Membrane pellet of aged female mouse brain expressing human APOE3 (1 to 180 of 3247)

The brains of 18-month-old female human APOE3 knock-in mice were perfused, and one hemisphere was homogenized and centrifuged into a cytosolic fraction and a washed membrane pellet, which is profiled here. APOE3 is the common human isoform used as the reference for the Alzheimer's-linked variants. The mice were labelled with heavy water for turnover measurements.

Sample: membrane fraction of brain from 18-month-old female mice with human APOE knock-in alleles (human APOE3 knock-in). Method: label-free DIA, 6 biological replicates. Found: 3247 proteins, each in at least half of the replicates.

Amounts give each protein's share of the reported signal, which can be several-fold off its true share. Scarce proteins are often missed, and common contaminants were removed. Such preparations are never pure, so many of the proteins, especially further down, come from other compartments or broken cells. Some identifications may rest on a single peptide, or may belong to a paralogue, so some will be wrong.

Mbp (Myelin basic protein): 2.7%, known location: myelin membrane and cytoplasm; H4c1 (Histone H4): 2.3%, known location: nucleus and chromosome; Plp1 (Myelin proteolipid protein): 2.3%, known location: cell membrane and myelin membrane; Atp1a3 (Sodium/potassium-transporting ATPase subunit alpha-3): 1.8%, known location: cell membrane; Tuba1c (Tubulin alpha-1C chain): 1.6%, known location: cytoplasm and cytoskeleton; Atp5f1a (ATP synthase F(1) complex subunit alpha, mitochondrial): 1.5%, known location: mitochondrion and cell membrane; Tubb3 (Tubulin beta-3 chain): 1.4%, known location: cytoplasm and cytoskeleton; Atp5f1b (ATP synthase F(1) complex catalytic subunit beta, mitochondrial): 1.4%, known location: mitochondrion; Tubb4a (Tubulin beta-4A chain): 1.3%, known location: cytoplasm and cytoskeleton; Atp1b1 (Sodium/potassium-transporting ATPase subunit beta-1): 1.1%, known location: cell membrane and apical cell membrane; Actg1 (Actin, cytoplasmic 2): 1.1%, known location: cytoplasm and cytoskeleton; H2bc7 (Histone H2B type 1-F/J/L): 1.1%, detected in 3 of 6, known location: nucleus and chromosome; Mdh2 (Malate dehydrogenase, mitochondrial): 0.91%, known location: mitochondrion; Tuba4a (Tubulin alpha-4A chain): 0.84%, known location: cytoplasm and cytoskeleton; H2bc14 (Histone H2B type 1-M): 0.83%, detected in 3 of 6, known location: nucleus and chromosome; H2ac20 (Histone H2A type 2-C): 0.82%, detected in 3 of 6, known location: nucleus and chromosome; Camk2a (Calcium/calmodulin-dependent protein kinase type II subunit alpha): 0.8%, known location: cytoplasm and synapse; H2ac21 (Histone H2A type 2-B): 0.75%, known location: nucleus and chromosome; Stxbp1 (Syntaxin-binding protein 1): 0.69%, known location: cytoplasm and cytosol.
H2az1 (Histone H2A.Z): 0.68%, known location: nucleus and chromosome; Mtco2 (Cytochrome c oxidase subunit 2): 0.66%, known location: mitochondrion; Cnp (2',3'-cyclic-nucleotide 3'-phosphodiesterase): 0.65%, known location: membrane and melanosome; Hspa8 (Heat shock cognate 71 kDa protein): 0.62%, known location: cytoplasm and melanosome; Atp1a2 (Sodium/potassium-transporting ATPase subunit alpha-2): 0.6%, known location: membrane and cell membrane; Slc25a3 (Solute carrier family 25 member 3): 0.53%, known location: mitochondrion; Atp1a1 (Sodium/potassium-transporting ATPase subunit alpha-1): 0.53%, known location: cell membrane and basolateral cell membrane; Gnao1 (Guanine nucleotide-binding protein G(o) subunit alpha): 0.53%, known location: cell membrane and membrane; Tubb5 (Tubulin beta-5 chain): 0.52%, known location: cytoplasm and cytoskeleton; Slc1a2 (Excitatory amino acid transporter 2): 0.49%, known location: cell membrane; Slc25a4 (ADP/ATP translocase 1): 0.48%, known location: mitochondrion and membrane; Nefm (Neurofilament medium polypeptide): 0.44%, known location: cytoplasm and cytoskeleton; Slc1a3 (Excitatory amino acid transporter 1): 0.43%, known location: cell membrane; Dpysl2 (Dihydropyrimidinase-related protein 2): 0.42%, known location: cytoplasm and cytosol; Tubb2a (Tubulin beta-2A chain): 0.41%, known location: cytoplasm and cytoskeleton; Ina (Alpha-internexin): 0.41%; Atp5po (ATP synthase peripheral stalk subunit OSCP, mitochondrial): 0.41%, known location: mitochondrion; Gapdh (Glyceraldehyde-3-phosphate dehydrogenase): 0.4%, known location: cytoplasm and cytosol; Nefl (Neurofilament light polypeptide): 0.4%, known location: cell projection and axon.
Tuba8 (Tubulin alpha-8 chain): 0.4%, known location: cytoplasm and cytoskeleton; Thy1 (Thy-1 membrane glycoprotein): 0.37%, known location: cell membrane; Mog (Myelin-oligodendrocyte glycoprotein): 0.37%, known location: membrane; Slc25a5 (ADP/ATP translocase 2): 0.36%, known location: mitochondrion and membrane; Ckmt1 (Creatine kinase U-type, mitochondrial): 0.35%, known location: mitochondrion; H2ac4 (Histone H2A type 1-B): 0.34%, known location: nucleus and chromosome; Ywhae (14-3-3 protein epsilon): 0.32%, known location: nucleus and cytoplasm; Vdac1 (Non-selective voltage-gated ion channel VDAC1): 0.32%, known location: mitochondrion and cell membrane; Hk1 (Hexokinase-1): 0.3%, known location: mitochondrion and cytoplasm; H1-4 (Histone H1.4): 0.3%, known location: nucleus and chromosome; Cltc (Clathrin heavy chain 1): 0.29%, known location: cytoplasmic vesicle membrane and membrane; Atp5pb (ATP synthase peripheral stalk subunit b, mitochondrial): 0.29%, known location: mitochondrion; Atp5mf (ATP synthase F(0) complex subunit f, mitochondrial): 0.28%, known location: mitochondrion; Calm1 (Calmodulin-1): 0.28%, known location: cytoplasm and cytoskeleton; Cox5a (Cytochrome c oxidase subunit 5A, mitochondrial): 0.27%, known location: mitochondrion; Sirt2 (NAD-dependent protein deacetylase sirtuin-2): 0.27%, known location: nucleus and cytoplasm; Atp6v1e1 (V-type proton ATPase subunit E 1): 0.27%, known location: apical cell membrane and cytoplasmic vesicle; Cs (Citrate synthase, mitochondrial): 0.27%, known location: mitochondrion; Rab3a (Ras-related protein Rab-3A): 0.26%, known location: cytoplasm and cytosol.
Sptan1 (Spectrin alpha chain, non-erythrocytic 1): 0.26%, known location: cytoplasm and cytoskeleton; Vdac3 (Non-selective voltage-gated ion channel VDAC3): 0.26%, known location: mitochondrion and membrane; Aldoa (Fructose-bisphosphate aldolase A): 0.25%, known location: cytoplasm and myofibril; Ckb (Creatine kinase B-type): 0.25%, known location: cytoplasm and cytosol; Ndufa4 (Cytochrome c oxidase subunit NDUFA4): 0.25%, known location: mitochondrion; Stx1b (Syntaxin-1B): 0.25%, known location: membrane; Sptbn1 (Spectrin beta chain, non-erythrocytic 1): 0.25%, known location: cytoplasm and cytoskeleton; Acta2 (Actin, aortic smooth muscle): 0.25%, known location: cytoplasm and cytoskeleton; Nsf (Vesicle-fusing ATPase): 0.24%, known location: cytoplasm; Hspd1 (60 kDa heat shock protein, mitochondrial): 0.23%, known location: mitochondrion; Pdhb (Pyruvate dehydrogenase E1 component subunit beta, mitochondrial): 0.23%, known location: mitochondrion; Got2 (Aspartate aminotransferase, mitochondrial): 0.22%, known location: mitochondrion and cell membrane; Syn1 (Synapsin-1): 0.22%, known location: synapse and Golgi; Atp6v1b2 (V-type proton ATPase subunit B, brain isoform): 0.22%, known location: apical cell membrane and melanosome; Dnm1 (Dynamin-1): 0.22%, known location: cell membrane and membrane; Syt1 (Synaptotagmin-1): 0.22%, known location: cytoplasmic vesicle and secretory vesicle membrane; Hpca (Neuron-specific calcium-binding protein hippocalcin): 0.21%, known location: cytoplasm and cytosol; Hnrnpa2b1 (Heterogeneous nuclear ribonucleoproteins A2/B1): 0.21%, known location: nucleus and nucleoplasm; Ndufa10 (NADH dehydrogenase [ubiquinone] 1 alpha subcomplex subunit 10, mitochondrial): 0.21%, known location: mitochondrion.
Vim (Vimentin): 0.21%, known location: cytoplasm and cytoskeleton; Cox4i1 (Cytochrome c oxidase subunit 4 isoform 1, mitochondrial): 0.21%, known location: mitochondrion; Dlat (Dihydrolipoyllysine-residue acetyltransferase component of pyruvate dehydrogenase complex, mitochondrial): 0.21%, known location: mitochondrion; Ndufv2 (NADH dehydrogenase [ubiquinone] flavoprotein 2, mitochondrial): 0.21%, known location: mitochondrion; Napb (Beta-soluble NSF attachment protein): 0.21%, known location: membrane; Atp5pd (ATP synthase peripheral stalk subunit d, mitochondrial): 0.21%, known location: mitochondrion; Septin7 (Septin-7): 0.2%, known location: cytoplasm and chromosome; Cadm3 (Cell adhesion molecule 3): 0.2%, known location: cell membrane and cell junction; Sdha (Succinate dehydrogenase [ubiquinone] flavoprotein subunit, mitochondrial): 0.2%, known location: mitochondrion; Prdx5 (Peroxiredoxin-5, mitochondrial): 0.2%, known location: mitochondrion and cytoplasm; Vdac2 (Non-selective voltage-gated ion channel VDAC2): 0.19%, known location: mitochondrion and membrane; Cntn1 (Contactin-1): 0.19%, known location: cell membrane; Tubb4b (Tubulin beta-4B chain): 0.19%, known location: cytoplasm and cytoskeleton; Syp (Synaptophysin): 0.19%, known location: cytoplasmic vesicle and secretory vesicle; Atp6v1a (V-type proton ATPase catalytic subunit A): 0.19%, known location: cytoplasm and cytosol; Slc25a12 (Electrogenic aspartate/glutamate antiporter SLC25A12, mitochondrial): 0.18%, known location: mitochondrion; Tubb6 (Tubulin beta-6 chain): 0.18%, known location: cytoplasm and cytoskeleton; Vsnl1 (Visinin-like protein 1): 0.18%; Rab10 (Ras-related protein Rab-10): 0.18%, known location: cytoplasmic vesicle membrane and Golgi.
Aco2 (Aconitate hydratase, mitochondrial): 0.18%, known location: mitochondrion; Snap25 (Synaptosomal-associated protein 25): 0.18%, known location: cytoplasm and perinuclear region; Eef1a2 (Elongation factor 1-alpha 2): 0.17%, known location: endoplasmic reticulum; Rab4b (Ras-related protein Rab-4B): 0.17%, known location: cell membrane and early endosome membrane; Cd47 (Leukocyte surface antigen CD47): 0.17%, known location: cell membrane; Ncam1 (Neural cell adhesion molecule 1): 0.17%, known location: cell membrane; Ubb (Polyubiquitin-B): 0.17%, detected in 3 of 6, known location: cytoplasm and nucleus; Dlst (Dihydrolipoyllysine-residue succinyltransferase component of 2-oxoglutarate dehydrogenase complex, mitochondrial): 0.17%, known location: mitochondrion and nucleus; Ndufs1 (NADH-ubiquinone oxidoreductase 75 kDa subunit, mitochondrial): 0.17%, known location: mitochondrion; Dld (Dihydrolipoyl dehydrogenase, mitochondrial): 0.17%, known location: mitochondrion and nucleus; Syngr1 (Synaptogyrin-1): 0.17%, known location: cytoplasmic vesicle and secretory vesicle; Ppia (Peptidyl-prolyl cis-trans isomerase A): 0.17%, known location: cytoplasm and secreted; Map1b (Microtubule-associated protein 1B): 0.17%, known location: cytoplasm and cytoskeleton; Cyc1 (Cytochrome c1, heme protein, mitochondrial): 0.17%, known location: mitochondrion; Hk2 (Hexokinase-2): 0.16%, known location: mitochondrion and cytoplasm; Slc25a11 (Mitochondrial 2-oxoglutarate/malate carrier protein): 0.16%, known location: mitochondrion; Phb2 (Prohibitin-2): 0.16%, known location: mitochondrion and cytoplasm; Mag (Myelin-associated glycoprotein): 0.16%, known location: cell membrane and membrane raft; Pdha1 (Pyruvate dehydrogenase E1 component subunit alpha, somatic form, mitochondrial): 0.16%, known location: mitochondrion.
Uqcrc1 (Cytochrome b-c1 complex subunit 1, mitochondrial): 0.16%, known location: mitochondrion; Macroh2a1 (Core histone macro-H2A.1): 0.16%, known location: nucleus and chromosome; Ndufa13 (NADH dehydrogenase [ubiquinone] 1 alpha subcomplex subunit 13): 0.15%, known location: mitochondrion and nucleus; Syn2 (Synapsin-2): 0.15%, known location: synapse; Gnb1 (Guanine nucleotide-binding protein G(I)/G(S)/G(T) subunit beta-1): 0.15%; Gfap (Glial fibrillary acidic protein): 0.15%, known location: cytoplasm; Ywhaz (14-3-3 protein zeta/delta): 0.15%, known location: cytoplasm and melanosome; Hspe1 (10 kDa heat shock protein, mitochondrial): 0.15%, known location: mitochondrion; Anxa11 (Annexin A11): 0.15%, known location: cytoplasm and melanosome; Uqcrc2 (Cytochrome b-c1 complex subunit 2, mitochondrial): 0.15%, known location: mitochondrion; Ndufa9 (NADH dehydrogenase [ubiquinone] 1 alpha subcomplex subunit 9, mitochondrial): 0.15%, known location: mitochondrion; Camk2b (Calcium/calmodulin-dependent protein kinase type II subunit beta): 0.15%, known location: cytoplasm and cytoskeleton; Mdh1 (Malate dehydrogenase, cytoplasmic): 0.15%, known location: cytoplasm and cytosol; Rac1 (Ras-related C3 botulinum toxin substrate 1): 0.14%, known location: cell membrane and melanosome; Atp5mg (ATP synthase F(0) complex subunit g, mitochondrial): 0.14%, known location: mitochondrion; Immt (MICOS complex subunit Mic60): 0.14%, known location: mitochondrion; Atp2b1 (Plasma membrane calcium-transporting ATPase 1): 0.14%, known location: cell membrane and basolateral cell membrane; Hbb-b1 (Hemoglobin subunit beta-1): 0.14%; Hsp90ab1 (Heat shock protein HSP 90-beta): 0.13%, known location: cytoplasm and melanosome.
Rab1a (Ras-related protein Rab-1A): 0.13%, known location: Golgi and endoplasmic reticulum; Ndufa8 (NADH dehydrogenase [ubiquinone] 1 alpha subcomplex subunit 8): 0.13%, known location: mitochondrion; Ndufb10 (NADH dehydrogenase [ubiquinone] 1 beta subcomplex subunit 10): 0.13%, known location: mitochondrion; Atp6v0d1 (V-type proton ATPase subunit d 1): 0.13%, known location: membrane and lysosome; Atp6v0a1 (V-type proton ATPase 116 kDa subunit a 1): 0.13%, known location: cytoplasmic vesicle and clathrin-coated vesicle membrane; Abat (4-aminobutyrate aminotransferase, mitochondrial): 0.13%, known location: mitochondrion; Gnai1 (Guanine nucleotide-binding protein G(i) subunit alpha-1): 0.13%, known location: nucleus and cytoplasm; Slc12a5 (Solute carrier family 12 member 5): 0.13%, known location: cell membrane and cell projection; Rtn3 (Reticulon-3): 0.12%, known location: endoplasmic reticulum and Golgi; Gpm6a (Neuronal membrane glycoprotein M6-a): 0.12%, known location: cell membrane and cell projection; Syngr3 (Synaptogyrin-3): 0.12%, known location: cytoplasmic vesicle and secretory vesicle; Hsp90aa1 (Heat shock protein HSP 90-alpha): 0.12%, known location: nucleus and cytoplasm; Atp1b2 (Sodium/potassium-transporting ATPase subunit beta-2): 0.12%, known location: cell membrane; Capza2 (F-actin-capping protein subunit alpha-2): 0.12%; Ap2a2 (AP-2 complex subunit alpha-2): 0.12%, known location: cell membrane and membrane; Sod2 (Superoxide dismutase [Mn], mitochondrial): 0.12%, known location: mitochondrion; Rap1b (Ras-related protein Rap-1b): 0.12%, known location: cell membrane and cytoplasm; Ogdh (2-oxoglutarate dehydrogenase complex component E1): 0.12%, known location: mitochondrion and nucleus; Cox5b (Cytochrome c oxidase subunit 5B, mitochondrial): 0.12%, known location: mitochondrion.
Atp2b2 (Plasma membrane calcium-transporting ATPase 2): 0.12%, known location: cell membrane and apical cell membrane; Phb1 (Prohibitin 1): 0.11%, known location: mitochondrion and nucleus; Ndufs3 (NADH dehydrogenase [ubiquinone] iron-sulfur protein 3, mitochondrial): 0.11%, known location: mitochondrion; Nefh (Neurofilament heavy polypeptide): 0.11%, known location: cytoplasm and cytoskeleton; Gpm6b (Neuronal membrane glycoprotein M6-b): 0.11%, known location: membrane and cell membrane; Glud1 (Glutamate dehydrogenase 1, mitochondrial): 0.11%, known location: mitochondrion and endoplasmic reticulum; Actbl2 (Beta-actin-like protein 2): 0.11%, known location: cytoplasm and cytoskeleton; Basp1 (Brain acid soluble protein 1): 0.11%, known location: cell membrane and cell projection; Ap2m1 (AP-2 complex subunit mu): 0.11%, known location: cell membrane and membrane; Hspa1l (Heat shock 70 kDa protein 1-like): 0.11%; Vamp2 (Vesicle-associated membrane protein 2): 0.11%, known location: cytoplasmic vesicle and secretory vesicle; Pkm (Pyruvate kinase PKM): 0.11%, known location: cytoplasm and nucleus; Eno1 (Alpha-enolase): 0.11%, known location: cytoplasm and cell membrane; Actn1 (Alpha-actinin-1): 0.11%, known location: cytoplasm and cytoskeleton; Fh (Fumarate hydratase, mitochondrial): 0.11%, known location: mitochondrion and cytoplasm; Aldoc (Fructose-bisphosphate aldolase C): 0.11%; Atp5f1c (ATP synthase F(1) complex subunit gamma, mitochondrial): 0.11%, known location: mitochondrion; Got1 (Aspartate aminotransferase, cytoplasmic): 0.11%, known location: cytoplasm; Sfxn3 (Sideroflexin-3): 0.11%, known location: mitochondrion.
Pclo (Protein piccolo): 0.1%, known location: presynaptic active zone; Mal2 (Protein MAL2): 0.1%, known location: cell membrane and apical cell membrane; Gnb2 (Guanine nucleotide-binding protein G(I)/G(S)/G(T) subunit beta-2): 0.1%, known location: cytoplasm and perinuclear region; Idh3a (Isocitrate dehydrogenase [NAD] subunit alpha, mitochondrial): 0.1%, known location: mitochondrion; Nptn (Neuroplastin): 0.1%, known location: cell membrane and postsynaptic density; Ndufv1 (NADH dehydrogenase [ubiquinone] flavoprotein 1, mitochondrial): 0.1%, known location: mitochondrion; Sncb (Beta-synuclein): 0.1%, known location: cytoplasm; Napg (Gamma-soluble NSF attachment protein): 0.1%, known location: membrane and Golgi; Cox6b1 (Cytochrome c oxidase subunit 6B1): 0.097%, known location: mitochondrion.

Myelin proteins, Na+/K+-ATPase, mitochondrial ATP synthase and mitochondrial carriers and creatine kinase are prominent, as expected for a brain membrane pellet. Many histone variants, including H2A.Z, rank high, so nuclear material co-sediments with membranes in this crude preparation.